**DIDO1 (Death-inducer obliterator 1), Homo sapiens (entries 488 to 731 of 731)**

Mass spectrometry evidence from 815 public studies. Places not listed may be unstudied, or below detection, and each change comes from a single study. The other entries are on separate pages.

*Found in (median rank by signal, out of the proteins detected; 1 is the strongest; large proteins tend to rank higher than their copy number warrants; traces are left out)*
transplanted colon organoids — no. 3200 of 4700 (1 study)
HPNE cells — no. 3300 of 4900 (1 study)
synovial membrane — no. 3900 of 7000 (1 study)
melanoma — no. 4000 of 7400 (2 studies, 3600 to 4500)
iPSC-derived myoblasts — no. 3600 of 5700 (1 study)
aortic smooth muscle cells — no. 3500 of 5300 (1 study)
EGI-1 cells — no. 3700 of 5800 (1 study)
liver endothelial cells — no. 4500 of 8400 (1 study)
kidney tubulointerstitium — no. 4100 of 6800 (1 study)
organotypic epidermis — no. 4100 of 6700 (1 study)
cardiac endothelial cells — no. 4600 of 8400 (1 study)
hepatic stellate cells — no. 4000 of 6400 (1 study)
intestinal organoid monolayers (Homo sapiens with microbial community) — no. 4000 of 6300 (1 study)
exocrine pancreas — no. 4200 of 6700 (1 study)
enteroids — no. 4100 of 6300 (1 study)
blood outgrowth endothelial cells — no. 4800 of 8300 (1 study)
IMR-90 cells — no. 4500 of 7500 (1 study)
synovial fibroblasts — no. 4100 of 6000 (1 study)
iPSC-derived dopaminergic neurons — no. 5000 of 8800 (1 study)
prefrontal cortex — no. 5900 of 8500 (1 study)

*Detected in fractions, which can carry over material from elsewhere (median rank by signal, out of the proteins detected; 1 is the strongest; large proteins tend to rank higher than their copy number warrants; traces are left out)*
Huh7 cells, nucleus — no. 80 of 4200 (1 study)
fibroblasts, nucleus — no. 270 of 6600 (1 study)
fibroblasts, nucleus (Homo sapiens with Murine respirovirus) — no. 270 of 6600 (1 study)
HEK293 cells, chromatin — no. 320 of 4500 (1 study)
REH cells, nucleus — no. 220 of 1400 (1 study)
Jurkat cells, nucleus — no. 320 of 1900 (1 study)
HAP1 cells, nucleus — no. 390 of 2400 (1 study)
RPE1 cells, chromatin — no. 550 of 4600 (1 study)
KBM-7 cells, chromatin — no. 580 of 3200 (1 study)
glioblastoma cells, mitochondria-associated membranes — no. 890 of 7500 (1 study)
HCT116 cells, nucleus — no. 520 of 2300 (1 study)
HEK293 cells, nucleoplasm — no. 730 of 4000 (1 study)
HEK293 cells, Sarkosyl-soluble fraction — no. 720 of 3300 (1 study)
U2OS cells, chromatin — no. 910 of 3600 (2 studies, 800 to 1000)
HEK293T cells, REEP5-positive ER membrane vesicles — no. 1100 of 3700 (1 study)
HEK293F cells, nucleus — no. 1400 of 5100 (1 study)
naive pluripotent stem cells, chromatin — no. 1500 of 5600 (1 study)
HEK293T cells, microsomes — no. 1900 of 6400 (1 study)
fibroblasts, organelles — no. 2000 of 6700 (1 study)

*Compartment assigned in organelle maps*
nucleus — U2OS cells, NCI-H1568 cells, NCI-H1975 cells, NCI-H2009 cells, NCI-H727 cells, HEK293 cells, THP-1 cells, iNeurons

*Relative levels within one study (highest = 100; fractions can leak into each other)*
induced pluripotent stem cells 100, embryoid bodies 80, foreskin fibroblasts 46
HT-29 cells 100, induced pluripotent stem cells 95, RKO cells 44
embryonic stem cells 100, embryoid bodies 68, foreskin fibroblasts 56
MV4-11 cells 100, OCI-AML2 cells 82, OCI-AML3 cells 81, OCI-AML5 cells 79, down to HL-60 cells 35
RPMI-7951 cells 100, A375 cells 91, SK-MEL-3 cells 73, G-361 cells 53, down to SK-MEL-1 cells 24
white adipose tissue 100, stromal vascular fraction 17
SK-MEL-147 cells 100, BLM cells 91, NCI-H2030 cells 79, MCF7 cells 76, down to K562 cells 35
HPAC cells 100, PANC-1 cells 84, AsPC-1 cells 80, Panc 10.05 cells 73, down to SW1990 cells 47
GIN31 cells 100, GIN8 cells 94, GIN28 cells 53, astrocytes 38
IGROV1 cells 100, OVSAHO cells 83, ES-2 cells 62, KURAMOCHI cells 61, down to JHOC-5 cells 44
fractions of neural stem cells: nucleus 100, whole 34, cytosol 25
BT-549 cells 100, MCF10A cells 75, MDA-MB-231 cells 49
fractions of HEK293T cells: whole 100, microsomes 51, SEC61b-positive ER membrane vesicles 40

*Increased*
primary human brain astrocytes cultured from healthy cortical tissue | HIV-1 and SARS-CoV-2 co-infection vs mock | 1.4-fold (n=3)
surgically resected breast tissue from patients with triple-negative breast cancer | triple-negative breast tumor vs matched adjacent non-tumor tissue | 1.9-fold (n=9)
brain microvessels isolated from post-mortem human cortex | development group (neonates and infants) vs children and adults | 3.5-fold (n=10)
colon tissue from colorectal cancer patients | colorectal cancer tumor vs adjacent normal tissue | 1.7-fold (n=45)
human neocortex-derived neuroepithelial stem cell cultures | 30 days of differentiation vs undifferentiated stem cells | 6.1-fold (n=3)
human neocortex-derived neuroepithelial stem cell cultures | 60 days of differentiation vs undifferentiated stem cells | 14-fold (n=3)
human neocortex-derived neuroepithelial stem cell cultures | 90 days of differentiation vs undifferentiated stem cells | 13-fold (n=3)
human neocortex-derived neuroepithelial stem cell cultures | 120 days of differentiation vs undifferentiated stem cells | 1.7-fold (n=2)
human HCT116 cells with dTAG-tagged Symplekin | dTAG ligand treatment vs untreated | 2.6-fold (n=4)
human HCT116 colorectal cancer cells | CSC-enriched spheroids in serum-free 3D culture vs adherent parental cells in serum-containing medium | 4.6-fold (n=3)
human HEK293T cells | chronic heat stress 39 °C for 1 day vs 37 °C, wild type | 1.5-fold (n=3)
human Ff-I01 iPSCs differentiated into hepatocyte-like cells in 2D culture | day 4 of differentiation vs day 0 iPSCs | 1.7-fold (n=2)
human Ff-I01 iPSCs differentiated into hepatocyte-like cells in 2D culture | day 7 of differentiation vs day 0 iPSCs | 2.3-fold (n=3)
human Ff-I01 iPSCs differentiated into hepatocyte-like cells in 2D culture | day 9 of differentiation vs day 0 iPSCs | 1.9-fold (n=3)
human Ff-I01 iPSCs differentiated into hepatocyte-like cells in 2D culture | day 11 of differentiation vs day 0 iPSCs | 1.7-fold (n=3); this study has 2 more such comparisons
human Jurkat T cells | activation for 6 h vs unstimulated | 1.5-fold (n=3)
liver tissue from patients with hepatocellular carcinoma | hepatocellular carcinoma tumor vs adjacent non-tumor tissue | 3.4-fold (n=124)
CD14+ monocytes purified from human peripheral blood and cultured 4 h in RPMI with 5% FCS | LPS (100 ng/ml, 4 h) vs unstimulated | 2.1-fold (n=5)
chromatin-enriched fraction of human H9 naive pluripotent stem cells | DNMT3L knockout vs wild type | 1.6-fold (n=3)
human PaTu-8902 pancreatic cancer cells | 500 nM brequinar (7 days) vs DMSO | 1.5-fold (n=3)
human PaTu-8902 pancreatic cancer cells | 5 uM brequinar (7 days) vs DMSO | 1.6-fold (n=3)
patient-derived SU-DIPGXIII diffuse midline glioma cells | FB23-2 (8 µM, 24 h) vs DMSO | 1.5-fold (n=3)
human SW620 colorectal cancer cells | oxaliplatin vs untreated, both with scramble siRNA | 3.9-fold (n=3)
human SW620 colorectal cancer cells | oxaliplatin vs untreated, both with OGT knockdown | 5-fold (n=3)

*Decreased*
primary B cells isolated from human peripheral blood and cultured | EBV infection (4 days) vs uninfected | 1.4-fold (n=3)
primary B cells isolated from human peripheral blood and cultured | EBV infection (7 days) vs uninfected | 1.3-fold (n=3)
primary B cells isolated from human peripheral blood and cultured | EBV infection (14 days) vs uninfected | 1.4-fold (n=3)
primary B cells isolated from human peripheral blood and cultured | EBV infection (28 days) vs uninfected | 1.5-fold (n=3)
primary normal human bronchial epithelial cells (NHBE) grown in culture | DZNep vs vehicle, mock-infected | 2.6-fold (n=6)
human cerebral organoids derived from stem cells | day 70 vs day 0 of differentiation | 1.4-fold (n=4)
human cerebral organoids derived from stem cells | day 120 vs day 0 of differentiation | 1.4-fold (n=4)
10-week cortical organoids differentiated from human induced pluripotent stem cells vs human induced pluripotent stem cells (UCLiOO017-A-1 line) | cortical organoids (IDMA medium) vs undifferentiated iPSCs | 27-fold (n=3)
10-week cortical organoids differentiated from human induced pluripotent stem cells vs human induced pluripotent stem cells (UCLiOO017-A-1 line) | cortical organoids (BrainPhys medium) vs undifferentiated iPSCs | 140-fold (n=3)
adipocytes differentiated in culture from stromal vascular fraction cells of human subcutaneous adipose tissue | rosiglitazone vs solvent control | 1.8-fold (n=7)
embryoid bodies differentiated from human HS980 embryonic stem cells vs human HS980 embryonic stem cells | embryoid body differentiation vs undifferentiated stem cells | 1.5-fold (n=3)
human gingival fibroblasts cultured in vitro | HSV-1 infection 36 h vs 0 h | 1.7-fold (n=3)
human gingival fibroblasts cultured in vitro | HSV-1 infection 48 h vs 0 h | 2-fold (n=3)
urea-soluble insoluble fraction of human HEK293 cells transfected with huntingtin exon 1 constructs | Httex1 72Q vs Httex1 16Q | 1.8-fold (n=3)
human HEK293 cells | COX6B1 knockout vs wild type | 1.7-fold (n=3)
human HEK293 cells | ATP5F1B knockout vs wild type | 1.6-fold (n=3)
human HEK293T cells | cysteine-free medium vs complete medium (24 h) | 1.6-fold (n=4)
human HEK293T cells | MG132 vs DMSO in cysteine-free medium | 1.9-fold (n=4)
human hTERT RPE-1 retinal pigment epithelial cells | ionizing radiation-induced senescence vs proliferating cells | 2.7-fold (n=4)
proliferative early-passage human IMR90 lung fibroblasts | Inflachromene (5 days) vs untreated | 1.7-fold (n=3)
proliferative early-passage human IMR90 lung fibroblasts | DMAG-17 (3 days) vs untreated | 1.9-fold (n=3)
induced hepatocytes differentiated from human iPSCs in culture vs human induced pluripotent stem cells | induced hepatocytes vs iPSCs, both control | 2.6-fold (n=5)
H9 human embryonic stem cells differentiating into induced neurons by NGN2 induction | day 8 vs day 0 of neuronal differentiation | 1.8-fold (n=2)
H9 human embryonic stem cells differentiating into induced neurons by NGN2 induction | day 10 vs day 0 of neuronal differentiation | 2-fold (n=2)
H9 human embryonic stem cells differentiating into induced neurons by NGN2 induction | day 12 vs day 0 of neuronal differentiation | 1.6-fold (n=2)
human iPSC-derived cells carrying doxycycline-inducible NGN2, cultured feeder-free | day 7 of neuronal induction vs undifferentiated iPSCs | 2.2-fold (n=3)
human iPSC-derived cells carrying doxycycline-inducible NGN2, cultured feeder-free | day 14 of neuronal induction vs undifferentiated iPSCs | 2.8-fold (n=3)
human iPSC-derived cardiomyocytes | day 60 vs day 5 of maturation, wild type | 11-fold (n=3)
human KOLF2.1J iPSCs differentiated into neurons in culture | day 10 of neuronal differentiation vs undifferentiated iPSCs | 1.6-fold (n=5)
human KOLF2.1J iPSCs differentiated into neurons in culture | day 14 of neuronal differentiation vs undifferentiated iPSCs | 2-fold (n=5)
human KOLF2.1J iPSCs differentiated into neurons in culture | day 21 of neuronal differentiation vs undifferentiated iPSCs | 2.1-fold (n=5)
human KOLF2.1J iPSCs differentiated into neurons in culture | day 28 of neuronal differentiation vs undifferentiated iPSCs | 2.4-fold (n=5)
human LNCaP cells grown in charcoal-stripped serum medium | 10 nM R1881 vs ethanol vehicle | 1.6-fold (n=3)
human MDA-MB-231 breast cancer cells | palbociclib (7 days) vs DMSO, serum-free medium for the last 24 h | 1.3-fold (n=3)
primary human myotubes differentiated in culture from skeletal muscle myoblasts in serum-free medium | day 10 vs day 1 of differentiation, without IGF1 | 2.6-fold (n=4)
primary human myotubes differentiated in culture from skeletal muscle myoblasts in serum-free medium | day 10 vs day 1 of differentiation, with IGF1 | 2.1-fold (n=4)
human PC3 prostate cancer cells vs human RWPE-1 benign prostate epithelial cells | PC3 prostate cancer cells vs benign RWPE-1 cells, both in MEM | 1.9-fold (n=3)
human ReNcell neural stem cells differentiated into neurons | day 8 vs day 0 of neuronal induction, 2D culture | 1.5-fold (n=2)
human ReNcell neural stem cells differentiated into neurons | day 18 vs day 0 of neuronal induction, 2D culture | 1.9-fold (n=2)
human ReNcell neural stem cells differentiated into neurons | day 3 vs day 0 of neuronal induction, 3D culture | 1.3-fold (n=2)
human ReNcell neural stem cells differentiated into neurons | day 8 vs day 0 of neuronal induction, 3D culture | 1.5-fold (n=2)
human ReNcell neural stem cells differentiated into neurons | day 18 vs day 0 of neuronal induction, 3D culture | 1.8-fold (n=2)
human RPE1 cells arrested in G1 with palbociclib | palbociclib 6 days vs 2 days | 1.4-fold (n=3)
human SH-SY5Y neuroblastoma cells | retinoic acid then retinoic acid plus TPA in 3% FBS for 6 days vs undifferentiated | 1.7-fold (n=3)
human SH-SY5Y neuroblastoma cells | differentiation for 10 days vs undifferentiated, wild type | 1.6-fold (n=3)
PMA-differentiated human THP-1 macrophages vs human THP-1 cells | PMA-differentiated M0 macrophages vs undifferentiated THP-1 monocytes | 1.7-fold (n=3)
primary human umbilical vein endothelial cells (HUVEC) | 1 mM glyoxal (48 h) vs untreated | 1.6-fold (n=4)
human WERI-RB1 retinoblastoma cells | etoposide-resistant WERI-ETOR vs parental WERI-RB1 | 1.7-fold (n=5)
human WI-38 fibroblast cells | aging vs control | 1.8-fold

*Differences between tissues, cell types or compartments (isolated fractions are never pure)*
Homo sapiens | primary adipocytes vs stromal vascular fraction | 3.3-fold higher (n=7)
Homo sapiens | cancer-associated fibroblasts vs cancer cell lines | 2-fold lower (n=3)
Homo sapiens CD4+ T cells | nucleus vs cytosol, resting cells | 8.4-fold higher (n=3)
Homo sapiens cultured cells | nucleus vs cytoplasm in mock-infected cells | 160-fold higher (n=4)
Homo sapiens | fibroblasts vs iPSCs | 2.2-fold lower (n=3)
Homo sapiens | foreskin fibroblasts vs H9 embryonic stem cells | 1.3-fold lower (n=3)
Homo sapiens | foreskin fibroblasts vs HS980 embryonic stem cells | 1.7-fold lower (n=3)
Homo sapiens foreskin fibroblasts | nuclear vs cytoplasmic fraction, mock-infected | 4.9-fold higher (n=3)
Homo sapiens | HCT116 vs HCT15 cells, both with BSA vehicle | 1.6-fold lower (n=6)
human HEK293T cells expressing cleavable epitope-tagged REEP5 | microsomes vs cell lysate | 1.5-fold lower (n=3)
human HEK293T cells expressing cleavable epitope-tagged SEC61b | microsomes vs cell lysate | 2-fold lower (n=3)
Homo sapiens | liver sinusoidal endothelial cells vs hepatocytes | 2.9-fold higher (n=3)
human neural stem cells | nucleus vs whole cell input | 2.7-fold higher (n=4)
human neural stem cells | nucleus vs cytosol | 3.3-fold higher (n=4)
Homo sapiens | RKO cells vs iPSCs | 2.1-fold lower (n=3)
Homo sapiens | SCC-25 cells vs HSC-6 cells | 1.9-fold lower (n=3)
Homo sapiens | whole adipose tissue vs stromal vascular fraction | 6.2-fold higher (n=7)

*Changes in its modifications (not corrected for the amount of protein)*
K1374 acetylation (Q9BTC0): human HAP1 cells | MS-275 (3 µM, 24 h) vs untreated | 1.3-fold lower (n=3)
K379 acetylation (Q9BTC0): human HAP1 cells | MS-275 (3 µM, 24 h) vs untreated | 1.3-fold lower (n=3)
S1019 phosphorylation (Q9BTC0): human BL-2 Burkitt lymphoma cells | 30 min anti-IgM stimulation vs unstimulated, both with DMSO solvent | 1.8-fold lower (n=2)
S1019 phosphorylation (Q9BTC0): human ML-1 cells | 10% serum (10 min) vs untreated | 1.5-fold lower (n=4)
S1019 phosphorylation (Q9BTC0): human pluripotent stem cells differentiating into cerebral organoids | 4 days vs 0 min of differentiation | 1.3-fold higher (n=4)
S1040 phosphorylation (Q9BTC0): human retinal pigment epithelial cells | USP7 inhibitor (2 h) vs untreated | 1.5-fold lower (n=3)
S1040 phosphorylation (Q9BTC0): differentiated human SGBS adipocytes at day 12 | 2 µM rosiglitazone vs solvent control | 2-fold higher (n=4)
S1040 phosphorylation (Q9BTC0): human U251 glioblastoma cells | 10 µM ALGERNON (72 h) vs untreated | 1.7-fold lower (n=4)
S123 phosphorylation (Q9BTC0): human HaCaT cells | 10% serum (10 min) vs untreated | 2.1-fold higher (n=4)
S1237 phosphorylation (Q9BTC0): human BL-2 Burkitt lymphoma cells | 30 min anti-IgM stimulation vs unstimulated, both with DMSO solvent | 2.5-fold lower (n=2)
S1260 phosphorylation (Q9BTC0): human 59M ovarian cancer cells | CT45 siRNA vs control siRNA, untreated | 2.2-fold lower (n=4)
S1260 phosphorylation (Q9BTC0): human DLD-1 cells | 10% serum (10 min) vs untreated | 1.5-fold lower (n=4)
S1260 phosphorylation (Q9BTC0): human skin-derived mast cells cultured from skin | SCF (8 min) vs untreated | quantified only in SCF 8 min (n=3)
S1260 phosphorylation (Q9BTC0): human SW837 colorectal cancer cells | MRTX1257 (72 h) vs DMSO | 1.3-fold higher (n=4)
S1260 phosphorylation (Q9BTC0): human U251 glioblastoma cells | 10 µM ALGERNON (72 h) vs untreated | 2.4-fold lower (n=4)
S129 phosphorylation (Q9BTC0): human BL-2 Burkitt lymphoma cells | 30 min anti-IgM stimulation vs unstimulated, both with DMSO solvent | 1.8-fold higher (n=2)
S1371 phosphorylation (Q9BTC0): human PANC-1 pancreatic carcinoma cells | vvDD-IL2 vaccinia virus infection vs mock | 1.5-fold higher (n=4)
S1456 phosphorylation (Q9BTC0): human A549 cells | HBSS starvation (1 h) vs fed DMEM | 2.7-fold higher (n=6)
S1456 phosphorylation (Q9BTC0): human A549-ACE2 cells | SARS-CoV-2 infection (24 h) vs mock | 3.4-fold higher (n=3)
S1456 phosphorylation (Q9BTC0): human BL-2 Burkitt lymphoma cells | 30 min anti-IgM stimulation vs unstimulated, both with DMSO solvent | 2-fold higher (n=2)
S1456 phosphorylation (Q9BTC0): human BT-474 cells | 10% serum (10 min) vs untreated | 2.3-fold higher (n=4)
S1456 phosphorylation (Q9BTC0): human cardiac myocytes (HCM) in culture | 10% serum (10 min) vs untreated | 2.3-fold higher (n=4)
S1456 phosphorylation (Q9BTC0): human DLD-1 cells | 10% serum (10 min) vs untreated | 2.4-fold higher (n=4)
S1456 phosphorylation (Q9BTC0): human NCI-H358 lung cancer cells | MRTX1257 (24 h) vs DMSO | 1.4-fold lower (n=4)
S1456 phosphorylation (Q9BTC0): human HaCaT cells | 10% serum (10 min) vs untreated | 3.3-fold higher (n=4)
S1456 phosphorylation (Q9BTC0): human HCT116 cells | Salmonella infection (30 min) vs uninfected | 2.6-fold higher (n=3)
S1456 phosphorylation (Q9BTC0): human HCT116 cells | Salmonella infection (2 h) vs uninfected | 2-fold higher (n=3)
S1456 phosphorylation (Q9BTC0): human hepatocellular carcinoma cells, phosphopeptide-enriched | glucagon vs vehicle | 3.4-fold higher (n=4)
S1456 phosphorylation (Q9BTC0): human foreskin fibroblast HFF-1 cells | monkeypox virus infection (12 h) vs mock | 2.1-fold higher (n=5)
S1456 phosphorylation (Q9BTC0): human foreskin fibroblast HFF-1 cells | monkeypox virus infection (24 h) vs mock | 2.5-fold higher (n=5)
S1456 phosphorylation (Q9BTC0): human HMEC-1 microvascular endothelial cells | cardiac progenitor cell EVs (30 min) vs PBS | 1.7-fold higher (n=3)
S1456 phosphorylation (Q9BTC0): human Jurkat T cells | activation for 15 min vs unstimulated | 2.2-fold higher (n=3)
S1456 phosphorylation (Q9BTC0): human Jurkat T cells | activation for 6 h vs unstimulated | 1.8-fold higher (n=3)
S1456 phosphorylation (Q9BTC0): human MCF-7 breast cancer cells | FGF4 (1 h) vs untreated | 3.6-fold higher (n=3)
S1456 phosphorylation (Q9BTC0): human MIA PaCa-2 cells | 10% serum (10 min) vs untreated | 1.6-fold higher (n=4)
S1456 phosphorylation (Q9BTC0): human OVCAR5 ovarian cancer cells | cisplatin for 24 h vs untreated, V5 control cells | quantified only in V5 cisplatin 24h (n=4)
S1456 phosphorylation (Q9BTC0): human PANC-1 pancreatic carcinoma cells | vvDD-IL2 vaccinia virus infection vs mock | 1.6-fold higher (n=4)
S1456 phosphorylation (Q9BTC0): human SH-SY5Y neuroblastoma cells stably expressing TrkB | BDNF for 10 min vs unstimulated | 2.6-fold higher (n=3)
S1456 phosphorylation (Q9BTC0): human SH-SY5Y neuroblastoma cells stably expressing TrkB | BDNF for 45 min vs unstimulated | 3-fold higher (n=3)
S1456 phosphorylation (Q9BTC0): human skin-derived mast cells cultured from skin | SCF (8 min) vs untreated | 1.6-fold higher (n=3)
S1456 phosphorylation (Q9BTC0): human skin-derived mast cells cultured from foreskin tissue | SCF (8 min) vs untreated | 1.6-fold higher (n=3)
S1456 phosphorylation (Q9BTC0): human SU-DHL-4 cells | additional 10% serum (10 min) vs untreated | 1.6-fold higher (n=4)
S1456 phosphorylation (Q9BTC0): human SW-480 colorectal adenocarcinoma cells | LB-100 (4 µM, 12 h) vs untreated | 1.7-fold higher (n=4)
S1456 phosphorylation (Q9BTC0): CMAS knockout THP-1 macrophages stimulated with LPS | lipid-tethered Siglec-9 glycopolypeptide vs vehicle, both with LPS for 5 min | 1.9-fold higher (n=3)
S1522 phosphorylation (Q9BTC0): human cardiac myocytes (HCM) in culture | 10% serum (10 min) vs untreated | 5.2-fold higher (n=4)
S1522 phosphorylation (Q9BTC0): human DLD-1 cells | 10% serum (10 min) vs untreated | 2-fold higher (n=4)
S1522 phosphorylation (Q9BTC0): human HaCaT cells | 10% serum (10 min) vs untreated | 3.1-fold higher (n=4)
S1522 phosphorylation (Q9BTC0): human ML-1 cells | 10% serum (10 min) vs untreated | 6.2-fold higher (n=4)
S1617 phosphorylation (Q9BTC0): human cardiac myocytes (HCM) in culture | 10% serum (10 min) vs untreated | 3.2-fold higher (n=4)
S1617 phosphorylation (Q9BTC0): human ML-1 cells | 10% serum (10 min) vs untreated | 2.2-fold higher (n=4)
S1714 phosphorylation (Q9BTC0): human RPE1 epithelial cells | DYRK1B-SFB overexpression (doxycycline, 36 h) vs DYRK1B control line | 1.4-fold lower (n=2)
S1714 phosphorylation (Q9BTC0): human pluripotent stem cells differentiating into cerebral organoids | 8 days vs 0 min of differentiation | 1.3-fold higher (n=4)
S1714 phosphorylation (Q9BTC0): human U251 glioblastoma cells | 10 µM ALGERNON (72 h) vs untreated | 1.8-fold lower (n=4)
S1827 phosphorylation (Q9BTC0): human DLD-1 cells | 10% serum (10 min) vs untreated | 5-fold lower (n=4)
S1827 phosphorylation (Q9BTC0): human RPE1 epithelial cells | DYRK1B-SFB overexpression (doxycycline, 36 h) vs DYRK1B control line | 2.8-fold higher (n=2)
S1827 phosphorylation (Q9BTC0): human RPE-1 retinal pigment epithelial cells | DYRK1A(WT)-SFB overexpression vs parental | 11-fold higher (n=4)
S1827 phosphorylation (Q9BTC0): human RPE-1 retinal pigment epithelial cells | kinase-dead DYRK1A(K188R)-SFB vs wild-type DYRK1A-SFB overexpression | 11-fold lower (n=4)
S1840 phosphorylation (Q9BTC0): human HaCaT cells | 10% serum (10 min) vs untreated | 9-fold higher (n=4)
S1974 phosphorylation (Q9BTC0): human D425 medulloblastoma cells | Prostetin (250 nM, 1 h) vs DMSO, both stimulated with bFGF | 1.9-fold higher (n=3)
S206 phosphorylation (Q9BTC0): human OVCAR5 ovarian cancer cells | cisplatin for 24 h vs untreated, V5 control cells | quantified only in V5 cisplatin 24h (n=4)
S2215 phosphorylation (Q9BTC0): human PANC-1 pancreatic carcinoma cells | vvDD-IL2 vaccinia virus infection vs mock | 2.4-fold higher (n=4)
S2238 phosphorylation (Q9BTC0): human pluripotent stem cells differentiating into cerebral organoids | 1 day vs 0 min of differentiation | 1.8-fold lower (n=4)
S2238 phosphorylation (Q9BTC0): human pluripotent stem cells differentiating into cerebral organoids | 8 days vs 0 min of differentiation | 1.7-fold lower (n=4)
S523 phosphorylation (Q9BTC0): human BL-2 Burkitt lymphoma cells | 30 min anti-IgM stimulation vs unstimulated, both with DMSO solvent | 1.6-fold lower (n=2)
S523 phosphorylation (Q9BTC0): human MIA PaCa-2 cells | 10% serum (10 min) vs untreated | 110-fold lower (n=4)
S523 phosphorylation (Q9BTC0): human RPE1 epithelial cells | DYRK1B-SFB overexpression (doxycycline, 36 h) vs DYRK1B control line | 2.9-fold higher (n=2)
S523 phosphorylation (Q9BTC0): human RPE-1 retinal pigment epithelial cells | DYRK1A(WT)-SFB overexpression vs parental | 2-fold higher (n=4)
S523 phosphorylation (Q9BTC0): human RPE-1 retinal pigment epithelial cells | kinase-dead DYRK1A(K188R)-SFB vs wild-type DYRK1A-SFB overexpression | 2.4-fold lower (n=4)
S523 phosphorylation (Q9BTC0): human SW-480 colorectal adenocarcinoma cells | LB-100 (4 µM, 12 h) vs untreated | 2.9-fold higher (n=4)
S650 phosphorylation (Q9BTC0): human HaCaT cells | 10% serum (10 min) vs untreated | 1.7-fold higher (n=4)
S650 phosphorylation (Q9BTC0): human ML-1 cells | 10% serum (10 min) vs untreated | 1.7-fold higher (n=4)
S8 phosphorylation (Q9BTC0): human 59M ovarian cancer cells | CT45 siRNA vs control siRNA, untreated | 1.9-fold lower (n=4)
S805 phosphorylation (Q9BTC0): human OVCAR5 ovarian cancer cells | cisplatin for 24 h vs untreated, V5 control cells | 2.8-fold higher (n=4)
S805 phosphorylation (Q9BTC0): human OVCAR5 ovarian cancer cells | cisplatin for 24 h vs untreated, V5-CT45 cells | 4.8-fold higher (n=4)
S805 phosphorylation (Q9BTC0): human RPE-1 retinal pigment epithelial cells | kinase-dead DYRK1A(K188R)-SFB vs wild-type DYRK1A-SFB overexpression | 1.4-fold lower (n=4)
S805 phosphorylation (Q9BTC0): human SW-480 colorectal adenocarcinoma cells | LB-100 (4 µM, 12 h) vs untreated | 1.5-fold lower (n=4)
S805 and/or S809 phosphorylation (Q9BTC0): human Jurkat T cells | activation for 6 h vs unstimulated | 1.5-fold higher (n=3)
S809 phosphorylation (Q9BTC0): human A549 cells | HBSS starvation (1 h) vs fed DMEM | 2.1-fold lower (n=6)
S809 phosphorylation (Q9BTC0): human OVCAR5 ovarian cancer cells | cisplatin for 24 h vs untreated, V5 control cells | 2.7-fold higher (n=4)
S809 phosphorylation (Q9BTC0): human OVCAR5 ovarian cancer cells | cisplatin for 24 h vs untreated, V5-CT45 cells | 3.9-fold higher (n=4)
S809 phosphorylation (Q9BTC0): human RPE-1 retinal pigment epithelial cells | kinase-dead DYRK1A(K188R)-SFB vs wild-type DYRK1A-SFB overexpression | 1.5-fold lower (n=4)
S809 phosphorylation (Q9BTC0): human SW837 colorectal cancer cells | MRTX1257 (24 h) vs DMSO | 1.3-fold higher (n=4)
S809 phosphorylation (Q9BTC0): human SW837 colorectal cancer cells | MRTX1257 (72 h) vs DMSO | 1.7-fold higher (n=4)
S811 phosphorylation (Q9BTC0): human RPE1 epithelial cells | DYRK1B-SFB overexpression (doxycycline, 36 h) vs DYRK1B control line | 1.6-fold higher (n=2)
S862 phosphorylation (Q9BTC0): human ML-1 cells | 10% serum (10 min) vs untreated | 2.7-fold lower (n=4)
T1035 phosphorylation (Q9BTC0): human HepG2 cells | 10% serum (10 min) vs untreated | 32-fold higher (n=4)
T1256 phosphorylation (Q9BTC0): human cardiac myocytes (HCM) in culture | 10% serum (10 min) vs untreated | 3.5-fold lower (n=4)
T1256 phosphorylation (Q9BTC0): human DLD-1 cells | 10% serum (10 min) vs untreated | 1.5-fold lower (n=4)
T1469 phosphorylation (Q9BTC0): human BL-2 Burkitt lymphoma cells | 30 min anti-IgM stimulation vs unstimulated, both with DMSO solvent | 1.4-fold higher (n=2)
T1469 phosphorylation (Q9BTC0): human BT-474 cells | 10% serum (10 min) vs untreated | 4.2-fold lower (n=4)
T1469 phosphorylation (Q9BTC0): human DLD-1 cells | 10% serum (10 min) vs untreated | 2.4-fold lower (n=4)
T1469 phosphorylation (Q9BTC0): human HaCaT cells | 10% serum (10 min) vs untreated | 2.5-fold lower (n=4)
T1469 phosphorylation (Q9BTC0): human pancreatic ductal adenocarcinoma cells | copanlisib plus subasumstat (24 h) vs vehicle control (24 h) | 1.5-fold higher (n=3)
T1469 phosphorylation (Q9BTC0): human SU-DHL-4 cells | additional 10% serum (10 min) vs untreated | 3.2-fold lower (n=4)
T1733 phosphorylation (Q9BTC0): differentiated human SGBS adipocytes at day 12 | 2 µM rosiglitazone vs solvent control | 7-fold lower (n=4)
T1733 phosphorylation (Q9BTC0): differentiated human SGBS adipocytes at day 12 vs human SGBS preadipocytes | differentiated adipocytes (solvent) vs preadipocytes | 5.2-fold higher (n=4)
T580 phosphorylation (Q9BTC0): human DLD-1 cells | 10% serum (10 min) vs untreated | 2.3-fold higher (n=4)
T580 phosphorylation (Q9BTC0): human HaCaT cells | 10% serum (10 min) vs untreated | 16-fold higher (n=4)
T580 phosphorylation (Q9BTC0): human ML-1 cells | 10% serum (10 min) vs untreated | 2.2-fold higher (n=4)
Y1700 tyrosine phosphorylation (Q9BTC0): human DOHH2 B-cell lymphoma cells | CSK inhibitor (15 min) vs DMSO | 3.3-fold lower (n=3)
Y1700 tyrosine phosphorylation (Q9BTC0): human DOHH2 B-cell lymphoma cells | CSK inhibitor (120 min) vs DMSO | 7.5-fold lower (n=3)